Title: Ficolin-1 (Fcn1) in Mus musculus

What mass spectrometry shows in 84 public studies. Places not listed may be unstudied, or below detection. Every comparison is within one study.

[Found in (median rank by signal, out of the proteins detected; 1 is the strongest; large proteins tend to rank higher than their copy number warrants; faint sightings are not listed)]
• synovial fluid — no. 220 of 2000 (1 study)
• ascites — no. 200 of 1500 (2 studies, 160 to 230)
• blood serum — no. 130 of 430 (6 studies, 95 to 210)
• blood plasma — no. 160 of 450 (18 studies, middle half 120 to 180)
• splenic red pulp macrophages — no. 740 of 6400 (1 study)
• peritoneal macrophages — no. 1100 of 6800 (1 study)
• blood plasma (Mus musculus with Candida albicans) — no. 280 of 450 (1 study)
• bronchoalveolar lavage fluid — no. 600 of 1300 (2 studies, 590 to 610)
• cerebrospinal fluid — no. 760 of 1900 (4 studies, 490 to 950)
• peritoneal exudate cells — no. 1800 of 4700 (1 study)
• peritoneal mast cells — no. 2000 of 4700 (1 study)
• visceral adipose tissue — no. 2700 of 6300 (2 studies, 1200 to 4100)
• subcutaneous adipose tissue — no. 3100 of 6200 (2 studies, 1600 to 4600)
• sciatic nerve — no. 3300 of 6700 (2 studies, 2900 to 3600)
• subcutaneous white adipose tissue — no. 3600 of 6900 (2 studies, 3000 to 4200)
• lung — no. 3600 of 6900 (2 studies, 1900 to 5400)
• liver-recruited macrophages — no. 3000 of 4600 (1 study)
• liver — no. 3600 of 6400 (21 studies, middle half 3200 to 4500)
• epididymal white adipose tissue — no. 3600 of 6100 (2 studies, 3300 to 3900)
• spleen — no. 4300 of 8100 (7 studies, 2900 to 5800)
• brown adipose tissue — no. 4200 of 6600 (2 studies, 3500 to 4800)
• kidney — no. 4400 of 6800 (1 study)
• thoracic aorta — no. 4700 of 7900 (1 study)
• adipose tissue — no. 4400 of 6500 (1 study)
• gonadal adipose tissue — no. 4400 of 6400 (1 study)
• liver sinusoidal endothelial cells — no. 4500 of 6500 (1 study)

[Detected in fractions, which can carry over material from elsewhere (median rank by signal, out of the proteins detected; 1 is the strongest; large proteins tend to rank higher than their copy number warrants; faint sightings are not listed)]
• blood serum, depleted of abundant proteins — no. 360 of 1700 (2 studies, 190 to 520)

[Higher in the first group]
• amniotic fluid of mouse fetuses | day 15 vs day 13 | 2.2-fold (n=3)
• amniotic fluid of mouse fetuses | day 17 vs day 15 | 2.7-fold (n=3)
• amniotic fluid of mouse fetuses | day 17 vs day 11 | 18-fold (n=3)
• whole aorta of Srf-floxed mice treated with tamoxifen | angiotensin II infusion vs no angiotensin II, in control mice | 2.1-fold (n=6)
• inguinal white adipose tissue of adult male C57BL/6J mice | high-fat diet-induced obesity vs chow-fed control | 1.7-fold (n=5)
• pancreas of mice | cerulein-induced acute pancreatitis vs sham | 2.1-fold (n=6)
• 24 h urine collections from adult LRP2(fl/fl);apoE-Cre mice | proximal tubule megalin deletion vs Cre-negative control, before cardiac arrest and CPR | 16-fold (n=2)

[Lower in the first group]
• blood plasma of C57BL/6 (Black) mice | 5 days after Trypanosoma brucei brucei infection vs before infection, in control Black mice | 7.4-fold (n=4)
• blood plasma of haptoglobin-knockout mice | 5 days after Trypanosoma brucei brucei infection vs before infection, in haptoglobin-knockout mice | 6-fold (n=4)
• blood plasma of C57BL/6 (Black) mice | 12 days after Trypanosoma brucei brucei infection vs before infection, in control Black mice | 3.7-fold (n=3)
• blood plasma of haptoglobin-knockout mice | 12 days after Trypanosoma brucei brucei infection vs before infection, in haptoglobin-knockout mice | 2.1-fold (n=3)
• serum of adult male DBA/2 mice | malaria-associated ARDS at 7 days post-infection vs uninfected control | 4.4-fold (n=4)
• TCA/acetone-precipitated serum of adult male DBA/2 mice | malaria-associated ARDS at 7 days post-infection vs uninfected control | 5-fold (n=4)
• TCA/acetone-precipitated serum of adult male DBA/2 mice | malaria-associated ARDS at 9 days post-infection vs uninfected control | 5-fold (n=4)
• cerebrospinal fluid of 3-month-old C57BL/6J mice | pexidartinib (PLX3397) microglia depletion vs untreated control | 3.2-fold (n=9)
• NP-40 soluble fraction of left ventricles of 14-17 week old mice | Rbm20 R636Q knock-in vs wild type | 1.6-fold (n=6)
• mitochondria isolated from liver of adult C3H/HeJ mice | DEN-induced tumor vs saline-treated liver | 3.4-fold (n=8)
• mitochondria isolated from liver of adult C3H/HeJ mice | DEN-induced tumor vs nontumor tissue of DEN-treated mice | 4-fold (n=9)
• liver of male C57BL/6 mice | CCl4 vs olive oil control | 1.3-fold (n=3)
• livers of adult female mice after 24 h fasting | hepatocyte Tsc1 knockout vs wild type | 1.4-fold (n=4)
• livers of adult female mice after 24 h fasting | hepatocyte Tsc1 knockout with RagA GTP vs wild type | 2.4-fold (n=4)
• primary hepatocytes isolated from liver of adult male C57BL/6NTac mice and 2D-cultured vs liver of adult male C57BL/6NTac mice | 24 h 2D culture of primary hepatocytes vs whole liver | quantified only in Liver (n=8)